Title: APEX2 proximity labelling of ULK1 versus APEX2 alone in human HEK293 cells with FIP200 knockdown (1 to 253 of 506)

FIP200 (RB1CC1) is a scaffold subunit of the ULK1 autophagy-initiation complex, and here it was depleted with siRNA for three days. HEK293 Flp-In T-REx cells expressed a doxycycline-inducible APEX2 peroxidase fused to two FKBP domains, either alone or joined to ULK1. A rapalog can tether these constructs to an FRB anchor on the outer mitochondrial membrane. Proteins near the construct were biotinylated during a short hydrogen peroxide pulse with biotin-phenol and then purified on streptavidin for comparison.

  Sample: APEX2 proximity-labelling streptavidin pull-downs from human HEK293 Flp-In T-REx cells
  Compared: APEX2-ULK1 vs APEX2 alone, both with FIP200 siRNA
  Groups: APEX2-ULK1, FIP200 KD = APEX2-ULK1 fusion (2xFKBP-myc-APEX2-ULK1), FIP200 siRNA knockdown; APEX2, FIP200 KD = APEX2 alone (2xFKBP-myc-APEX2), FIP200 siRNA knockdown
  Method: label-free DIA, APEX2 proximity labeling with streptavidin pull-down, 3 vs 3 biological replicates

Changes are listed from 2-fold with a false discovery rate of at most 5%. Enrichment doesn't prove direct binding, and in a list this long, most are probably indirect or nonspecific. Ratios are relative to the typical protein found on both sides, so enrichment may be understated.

Of 5945 proteins compared, 506 were enriched.

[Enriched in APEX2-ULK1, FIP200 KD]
  HMGN2 Non-histone chromosomal protein HMG-17 [P05204]; 23×
  ULK1 Serine/threonine-protein kinase ULK1 [O75385]; 16×
  NENF Neudesin [Q9UMX5]; 14×
  GK Glycerol kinase [P32189]; 8.1×
  TRO Trophinin [Q12816]; 7.8×
  GMPR GMP reductase 1 [P36959]; 7.7×
  ATG13 Autophagy-related protein 13 [O75143]; 6.9×
  CSRP1 Cysteine and glycine-rich protein 1 [P21291]; 6.3×
  ATOX1 Copper transport protein ATOX1 [O00244]; 6.3×
  TMEM263 Transmembrane protein 263 [Q8WUH6]; 6×
  WWC1 Protein KIBRA [Q8IX03]; 5.7×
  GABARAP Gamma-aminobutyric acid receptor-associated protein [O95166]; 5.7×
  WDR74 WD repeat-containing protein 74 [Q6RFH5]; 5.4×
  RPL37 Large ribosomal subunit protein eL37 [P61927]; 5.3×
  MADD MAP kinase-activating death domain protein [Q8WXG6]; 5.1×
  KCMF1 E3 ubiquitin-protein ligase KCMF1 [Q9P0J7]; 5.1×
  RPL9 Large ribosomal subunit protein uL6 [P32969]; 5×
  VDAC2 Non-selective voltage-gated ion channel VDAC2 [P45880]; 4.9×
  MTX3 Metaxin-3 [Q5HYI7]; 4.8×
  SCRN1 Secernin-1 [Q12765]; 4.6×
  ATG101 Autophagy-related protein 101 [Q9BSB4]; 4.6×
  TOP2B DNA topoisomerase 2-beta [Q02880]; 4.6×
  SESN2 Sestrin-2 [P58004]; 4.5×
  MTRR Methionine synthase reductase [Q9UBK8]; 4.5×
  SMYD2 N-lysine methyltransferase SMYD2 [Q9NRG4]; 4.5×
  PHIP PH-interacting protein [Q8WWQ0]; 4.2×
  TPM1 Tropomyosin alpha-1 chain [P09493]; 4.2×
  FKBP-APEX2 [FKBPAPEX2]; 4.1×
  BTRC F-box/WD repeat-containing protein 1A [Q9Y297]; 4.1×
  VDAC3 Non-selective voltage-gated ion channel VDAC3 [Q9Y277]; 4.1×
  UTP6 U3 small nucleolar RNA-associated protein 6 homolog [Q9NYH9]; 4.1×
  MPHOSPH10 U3 small nucleolar ribonucleoprotein protein MPP10 [O00566]; 4×
  MCCC1 Methylcrotonoyl-CoA carboxylase subunit alpha, mitochondrial [Q96RQ3]; 4×
  HTT Huntingtin [P42858]; 4×
  TOP2A DNA topoisomerase 2-alpha [P11388]; 3.9×
  NUDT15 Nucleotide triphosphate diphosphatase NUDT15 [Q9NV35]; 3.8×
  MCCC2 Methylcrotonoyl-CoA carboxylase beta chain, mitochondrial [Q9HCC0]; 3.7×
  RPS18 Small ribosomal subunit protein uS13 [P62269]; 3.7×
  EIPR1 EARP and GARP complex-interacting protein 1 [Q53HC9]; 3.7×
  TTI2 TELO2-interacting protein 2 [Q6NXR4]; 3.6×
  XPNPEP1 Xaa-Pro aminopeptidase 1 [Q9NQW7]; 3.6×
  HSP90AB4P Putative heat shock protein HSP 90-beta 4 [Q58FF6]; 3.6×
  GYG1 Glycogenin-1 [P46976]; 3.6×
  PTGES3 Prostaglandin E synthase 3 [Q15185]; 3.5×
  MACROH2A1 Core histone macro-H2A.1 [O75367]; 3.5×
  PPP2R1B Serine/threonine-protein phosphatase 2A 65 kDa regulatory subunit A beta isoform [P30154]; 3.5×
  NDUFA10 NADH dehydrogenase [ubiquinone] 1 alpha subcomplex subunit 10, mitochondrial [O95299]; 3.5×
  STIL SCL-interrupting locus protein [Q15468]; 3.5×
  COMMD9 COMM domain-containing protein 9 [Q9P000]; 3.5×
  PHKA2 Phosphorylase b kinase regulatory subunit alpha, liver isoform [P46019]; 3.5×
  RPS10 Small ribosomal subunit protein eS10 [P46783]; 3.5×
  MUL1 Mitochondrial ubiquitin ligase activator of NFKB 1 [Q969V5]; 3.5×
  S100A9 Protein S100-A9 [P06702]; 3.4×
  CHML Rab proteins geranylgeranyltransferase component A 2 [P26374]; 3.4×
  ALDH3A2 Aldehyde dehydrogenase family 3 member A2 [P51648]; 3.4×
  SH3BGRL2 SH3 domain-binding glutamic acid-rich-like protein 2 [Q9UJC5]; 3.4×
  CHCHD4 Mitochondrial intermembrane space import and assembly protein 40 [Q8N4Q1]; 3.4×
  PPP1R15A Protein phosphatase 1 regulatory subunit 15A [O75807]; 3.4×
  FEM1B Protein fem-1 homolog B [Q9UK73]; 3.4×
  ZZEF1 Zinc finger ZZ-type and EF-hand domain-containing protein 1 [O43149]; 3.4×
  CTH Cystathionine gamma-lyase [P32929]; 3.4×
  DNAJC11 DnaJ homolog subfamily C member 11 [Q9NVH1]; 3.3×
  ASNS Asparagine synthetase [glutamine-hydrolyzing] [P08243]; 3.3×
  PPID Peptidyl-prolyl cis-trans isomerase D [Q08752]; 3.3×
  ZNFX1 NFX1-type zinc finger-containing protein 1 [Q9P2E3]; 3.3×
  MYH9 Myosin-9 [P35579]; 3.3×
  GABARAPL2 Gamma-aminobutyric acid receptor-associated protein-like 2 [P60520]; 3.2×
  UTP15 U3 small nucleolar RNA-associated protein 15 homolog [Q8TED0]; 3.2×
  TARS1 Threonine--tRNA ligase 1, cytoplasmic [P26639]; 3.2×
  COTL1 Coactosin-like protein [Q14019]; 3.2×
  ZNRD2 Protein ZNRD2 [O60232]; 3.2×
  GAN Gigaxonin [Q9H2C0]; 3.2×
  PHGDH D-3-phosphoglycerate dehydrogenase [O43175]; 3.2×
  SYBU Syntabulin [Q9NX95]; 3.2×
  TPD52L2 Tumor protein D54 [O43399]; 3.2×
  PRPSAP1 Phosphoribosyl pyrophosphate synthase-associated protein 1 [Q14558]; 3.1×
  MPI Mannose-6-phosphate isomerase [P34949]; 3.1×
  PAIP2B Polyadenylate-binding protein-interacting protein 2B [Q9ULR5]; 3.1×
  PAAT ATPase PAAT [Q9H8K7]; 3.1×
  ATG14 Beclin 1-associated autophagy-related key regulator [Q6ZNE5]; 3.1×
  SARM1 NAD(+) hydrolase SARM1 [Q6SZW1]; 3.1×
  PAFAH1B2 Platelet-activating factor acetylhydrolase IB subunit alpha2 [P68402]; 3.1×
  PYROXD1 Pyridine nucleotide-disulfide oxidoreductase domain-containing protein 1 [Q8WU10]; 3.1×
  CENPV Centromere protein V [Q7Z7K6]; 3×
  ARFGEF2 Brefeldin A-inhibited guanine nucleotide-exchange protein 2 [Q9Y6D5]; 3×
  MIEN1 Migration and invasion enhancer 1 [Q9BRT3]; 3×
  ACSL1 Long-chain-fatty-acid--CoA ligase 1 [P33121]; 3×
  YOD1 Ubiquitin thioesterase OTU1 [Q5VVQ6]; 3×
  AARS1 Alanine--tRNA ligase, cytoplasmic [P49588]; 3×
  VPS50 Syndetin [Q96JG6]; 3×
  RMDN1 Regulator of microtubule dynamics protein 1 [Q96DB5]; 3×
  TMT1B Thiol S-methyltransferase TMT1B [Q6UX53]; 3×
  TNFAIP3 Tumor necrosis factor alpha-induced protein 3 [P21580]; 3×
  ARGLU1 Arginine and glutamate-rich protein 1 [Q9NWB6]; 3×
  TBCD Tubulin-specific chaperone D [Q9BTW9]; 3×
  SH3BGRL Adapter SH3BGRL [O75368]; 3×
  PIR Pirin [O00625]; 3×
  TOMM40 Mitochondrial import receptor subunit TOM40 homolog [O96008]; 3×
  FHIP2A FHF complex subunit HOOK interacting protein 2A [Q5W0V3]; 3×
  ALDOC Fructose-bisphosphate aldolase C [P09972]; 3×
  PSMD10 26S proteasome non-ATPase regulatory subunit 10 [O75832]; 2.9×
  ARC Activity-regulated cytoskeleton-associated protein [Q7LC44]; 2.9×
  RPS2 Small ribosomal subunit protein uS5 [P15880]; 2.9×
  VPS25 Vacuolar protein-sorting-associated protein 25 [Q9BRG1]; 2.9×
  TCP1 T-complex protein 1 subunit alpha [P17987]; 2.9×
  NAT10 RNA cytidine acetyltransferase [Q9H0A0]; 2.9×
  AARSD1 Alanyl-tRNA editing protein Aarsd1 [Q9BTE6]; 2.9×
  UBR4 E3 ubiquitin-protein ligase UBR4 [Q5T4S7]; 2.9×
  IFFO1 Non-homologous end joining factor IFFO1 [Q0D2I5]; 2.9×
  MOCS3 Adenylyltransferase and sulfurtransferase MOCS3 [O95396]; 2.9×
  IMPDH1 Inosine-5'-monophosphate dehydrogenase 1 [P20839]; 2.9×
  BLVRB Flavin reductase (NADPH) [P30043]; 2.9×
  EEF1E1 Eukaryotic translation elongation factor 1 epsilon-1 [O43324]; 2.9×
  GMPR2 GMP reductase 2 [Q9P2T1]; 2.9×
  RPS17 Small ribosomal subunit protein eS17 [P08708]; 2.9×
  VPS33B Vacuolar protein sorting-associated protein 33B [Q9H267]; 2.8×
  PDHB Pyruvate dehydrogenase E1 component subunit beta, mitochondrial [P11177]; 2.8×
  ZNRF2 E3 ubiquitin-protein ligase ZNRF2 [Q8NHG8]; 2.8×
  HSP90AB1 Heat shock protein HSP 90-beta [P08238]; 2.8×
  IDI1 Isopentenyl-diphosphate Delta-isomerase 1 [Q13907]; 2.8×
  ATP5PO ATP synthase peripheral stalk subunit OSCP, mitochondrial [P48047]; 2.8×
  TUBGCP3 Gamma-tubulin complex component 3 [Q96CW5]; 2.8×
  SAR1A Small COPII coat GTPase SAR1A [Q9NR31]; 2.8×
  AKT1S1 Proline-rich AKT1 substrate 1 [Q96B36]; 2.8×
  KIF5A Kinesin heavy chain isoform 5A [Q12840]; 2.8×
  LDHB L-lactate dehydrogenase B chain [P07195]; 2.8×
  AMOTL2 Angiomotin-like protein 2 [Q9Y2J4]; 2.8×
  PFKM ATP-dependent 6-phosphofructokinase, muscle type [P08237]; 2.8×
  EIF2B5 Translation initiation factor eIF2B subunit epsilon [Q13144]; 2.8×
  AGPAT5 1-acyl-sn-glycerol-3-phosphate acyltransferase epsilon [Q9NUQ2]; 2.8×
  GARS1 Glycine--tRNA ligase [P41250]; 2.8×
  VCL Vinculin [P18206]; 2.8×
  IDH1 Isocitrate dehydrogenase [NADP] cytoplasmic [O75874]; 2.8×
  BLTP3A Bridge-like lipid transfer protein family member 3A [Q6BDS2]; 2.8×
  ATP5F1C ATP synthase F(1) complex subunit gamma, mitochondrial [P36542]; 2.8×
  SDSL Serine dehydratase-like [Q96GA7]; 2.8×
  EIF4EBP1 Eukaryotic translation initiation factor 4E-binding protein 1 [Q13541]; 2.8×
  LYPLA2 Acyl-protein thioesterase 2 [O95372]; 2.8×
  GHITM Growth hormone-inducible transmembrane protein [Q9H3K2]; 2.8×
  MYL6 Myosin light polypeptide 6 [P60660]; 2.8×
  LYPLAL1 Lysophospholipase-like protein 1 [Q5VWZ2]; 2.8×
  S100A8 Protein S100-A8 [P05109]; 2.8×
  CAP1 Adenylyl cyclase-associated protein 1 [Q01518]; 2.7×
  ARHGAP1 Rho GTPase-activating protein 1 [Q07960]; 2.7×
  SAR1B Small COPII coat GTPase SAR1B [Q9Y6B6]; 2.7×
  AKR1B1 Aldo-keto reductase family 1 member B1 [P15121]; 2.7×
  RPS25 Small ribosomal subunit protein eS25 [P62851]; 2.7×
  GCN1 Stalled ribosome sensor GCN1 [Q92616]; 2.7×
  PGD 6-phosphogluconate dehydrogenase, decarboxylating [P52209]; 2.7×
  ACLY ATP-citrate synthase [P53396]; 2.7×
  HYOU1 Hypoxia up-regulated protein 1 [Q9Y4L1]; 2.7×
  METAP1 Methionine aminopeptidase 1 [P53582]; 2.7×
  TSTD2 Thiosulfate sulfurtransferase/rhodanese-like domain-containing protein 2 [Q5T7W7]; 2.7×
  COG3 Conserved oligomeric Golgi complex subunit 3 [Q96JB2]; 2.7×
  SUPT16H FACT complex subunit SPT16 [Q9Y5B9]; 2.7×
  EIF2B4 Translation initiation factor eIF2B subunit delta [Q9UI10]; 2.7×
  ZMPSTE24 CAAX prenyl protease 1 homolog [O75844]; 2.7×
  STAT2 Signal transducer and activator of transcription 2 [P52630]; 2.7×
  ASMTL Probable bifunctional dTTP/UTP pyrophosphatase/methyltransferase protein [O95671]; 2.7×
  TAX1BP1 Tax1-binding protein 1 [Q86VP1]; 2.7×
  HDDC2 5'-deoxynucleotidase HDDC2 [Q7Z4H3]; 2.7×
  PRPSAP2 Phosphoribosyl pyrophosphate synthase-associated protein 2 [O60256]; 2.7×
  MT2A Metallothionein-2 [P02795]; 2.7×
  CKB Creatine kinase B-type [P12277]; 2.7×
  NRBF2 Nuclear receptor-binding factor 2 [Q96F24]; 2.7×
  ATP5F1A ATP synthase F(1) complex subunit alpha, mitochondrial [P25705]; 2.7×
  RPL31 Large ribosomal subunit protein eL31 [P62899]; 2.7×
  CNDP2 Cytosolic non-specific dipeptidase [Q96KP4]; 2.7×
  HECTD3 E3 ubiquitin-protein ligase HECTD3 [Q5T447]; 2.7×
  EPHX2 Bifunctional epoxide hydrolase 2 [P34913]; 2.7×
  HNRNPU Heterogeneous nuclear ribonucleoprotein U [Q00839]; 2.6×
  MTERF3 Transcription termination factor 3, mitochondrial [Q96E29]; 2.6×
  IFRD1 Interferon-related developmental regulator 1 [O00458]; 2.6×
  CAP2 Adenylyl cyclase-associated protein 2 [P40123]; 2.6×
  HSP90AA1 Heat shock protein HSP 90-alpha [P07900]; 2.6×
  SUGT1 Protein SGT1 homolog [Q9Y2Z0]; 2.6×
  WDR81 WD repeat-containing protein 81 [Q562E7]; 2.6×
  UQCRC2 Cytochrome b-c1 complex subunit 2, mitochondrial [P22695]; 2.6×
  GET4 Golgi to ER traffic protein 4 homolog [Q7L5D6]; 2.6×
  ARFGEF1 Brefeldin A-inhibited guanine nucleotide-exchange protein 1 [Q9Y6D6]; 2.6×
  HTRA2 Serine protease HTRA2, mitochondrial [O43464]; 2.6×
  PITPNA Phosphatidylinositol transfer protein alpha isoform [Q00169]; 2.6×
  CAD Multifunctional protein CAD [P27708]; 2.6×
  PGAM1 Phosphoglycerate mutase 1 [P18669]; 2.6×
  DIABLO Diablo IAP-binding mitochondrial protein [Q9NR28]; 2.6×
  TPM3 Tropomyosin alpha-3 chain [P06753]; 2.6×
  SMYD4 Protein-lysine N-methyltransferase SMYD4 [Q8IYR2]; 2.6×
  CCHCR1 Coiled-coil alpha-helical rod protein 1 [Q8TD31]; 2.6×
  NANS N-acetylneuraminate-9-phosphate synthase [Q9NR45]; 2.6×
  IMPDH2 Inosine-5'-monophosphate dehydrogenase 2 [P12268]; 2.6×
  ZNF280C Zinc finger protein 280C [Q8ND82]; 2.6×
  VPS13C Intermembrane lipid transfer protein VPS13C [Q709C8]; 2.6×
  TTC1 Tetratricopeptide repeat protein 1 [Q99614]; 2.6×
  RIC8A Chaperone Ric-8A [Q9NPQ8]; 2.6×
  UBA5 Ubiquitin-like modifier-activating enzyme 5 [Q9GZZ9]; 2.6×
  ABRACL Costars family protein ABRACL [Q9P1F3]; 2.5×
  AGL Glycogen debranching enzyme [P35573]; 2.5×
  NUDT5 ADP-sugar pyrophosphatase [Q9UKK9]; 2.5×
  CEP128 Centrosomal protein of 128 kDa [Q6ZU80]; 2.5×
  DSTYK Dual serine/threonine and tyrosine protein kinase [Q6XUX3]; 2.5×
  RBCK1 RanBP-type and C3HC4-type zinc finger-containing protein 1 [Q9BYM8]; 2.5×
  CCT4 T-complex protein 1 subunit delta [P50991]; 2.5×
  TRIM4 E3 ubiquitin-protein ligase TRIM4 [Q9C037]; 2.5×
  MTX2 Metaxin-2 [O75431]; 2.5×
  NIF3L1 NIF3-like protein 1 [Q9GZT8]; 2.5×
  USP25 Ubiquitin carboxyl-terminal hydrolase 25 [Q9UHP3]; 2.5×
  RPS16 Small ribosomal subunit protein uS9 [P62249]; 2.5×
  RFK Riboflavin kinase [Q969G6]; 2.5×
  GBE1 1,4-alpha-glucan-branching enzyme [Q04446]; 2.5×
  WDR73 Integrator complex assembly factor WDR73 [Q6P4I2]; 2.5×
  UGP2 UTP--glucose-1-phosphate uridylyltransferase [Q16851]; 2.5×
  PSPH Phosphoserine phosphatase [P78330]; 2.5×
  PHPT1 14 kDa phosphohistidine phosphatase [Q9NRX4]; 2.5×
  MTOR Serine/threonine-protein kinase mTOR [P42345]; 2.5×
  NBR1 Next to BRCA1 gene 1 protein [Q14596]; 2.5×
  CTPS1 CTP synthase 1 [P17812]; 2.5×
  ARHGDIA Rho GDP-dissociation inhibitor 1 [P52565]; 2.5×
  SERPINB6 Serpin B6 [P35237]; 2.5×
  DYNC1LI1 Cytoplasmic dynein 1 light intermediate chain 1 [Q9Y6G9]; 2.5×
  TRMT5 tRNA (guanine(37)-N(1))-methyltransferase [Q32P41]; 2.5×
  UBE2N Ubiquitin-conjugating enzyme E2 N [P61088]; 2.5×
  TPM2 Tropomyosin beta chain [P07951]; 2.5×
  PSMD7 26S proteasome non-ATPase regulatory subunit 7 [P51665]; 2.5×
  ARG1 Arginase-1 [P05089]; 2.5×
  CCT5 T-complex protein 1 subunit epsilon [P48643]; 2.5×
  CSNK1D Casein kinase I isoform delta [P48730]; 2.5×
  NDUFA12 NADH dehydrogenase [ubiquinone] 1 alpha subcomplex subunit 12 [Q9UI09]; 2.4×
  PRORP Mitochondrial ribonuclease P catalytic subunit [O15091]; 2.4×
  NIT1 Deaminated glutathione amidase [Q86X76]; 2.4×
  DNAJB6 DnaJ homolog subfamily B member 6 [O75190]; 2.4×
  EXOC6 Exocyst complex component 6 [Q8TAG9]; 2.4×
  PFKP ATP-dependent 6-phosphofructokinase, platelet type [Q01813]; 2.4×
  TOMM22 Mitochondrial import receptor subunit TOM22 homolog [Q9NS69]; 2.4×
  ZSWIM8 Zinc finger SWIM domain-containing protein 8 [A7E2V4]; 2.4×
  DDX27 Probable ATP-dependent RNA helicase DDX27 [Q96GQ7]; 2.4×
  MSTO1 Protein misato homolog 1 [Q9BUK6]; 2.4×
  MON2 Protein MON2 homolog [Q7Z3U7]; 2.4×
  RPL26/RPL26L1 Large ribosomal subunit protein uL24 [P61254]; 2.4×
  TRIP13 Pachytene checkpoint protein 2 homolog [Q15645]; 2.4×
  HK2 Hexokinase-2 [P52789]; 2.4×
  GLUL Glutamine synthetase [P15104]; 2.4×
  BOP1 Ribosome biogenesis protein BOP1 [Q14137]; 2.4×
  VDAC1 Non-selective voltage-gated ion channel VDAC1 [P21796]; 2.4×
  KIF11 Kinesin-like protein KIF11 [P52732]; 2.4×
  RDH11 Retinol dehydrogenase 11 [Q8TC12]; 2.4×
  CSTB Cystatin-B [P04080]; 2.4×
  UBQLN1 Ubiquilin-1 [Q9UMX0]; 2.4×
  ACAT2 Acetyl-CoA acetyltransferase, cytosolic [Q9BWD1]; 2.4×
  LACTB2 Endoribonuclease LACTB2 [Q53H82]; 2.4×
  FASN Fatty acid synthase [P49327]; 2.4×
  OTULINL Inactive ubiquitin thioesterase OTULINL [Q9NUU6]; 2.4×
  ALDH1A2 Retinal dehydrogenase 2 [O94788]; 2.4×
  PPM1B Protein phosphatase 1B [O75688]; 2.4×

Even with FIP200 depleted, the ULK1 fusion still labels its complex partners ATG13 and ATG101, and it also labels the autophagy protein GABARAP. Outer mitochondrial membrane proteins VDAC2 and MTX3 are also enriched. The ULK1 signal itself comes largely from the bait, and siRNA knockdown leaves some FIP200 in the cells.